# TSN – Translin, Macaca fascicularis

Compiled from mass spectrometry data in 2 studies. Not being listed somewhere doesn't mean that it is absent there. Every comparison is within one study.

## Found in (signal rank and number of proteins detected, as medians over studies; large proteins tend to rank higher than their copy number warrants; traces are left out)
* sperm [#580 of 1500 (1 study)]
* cerebral cortex [#1400 of 5300 (1 study)]
* spinal cord [#1600 of 5200 (1 study)]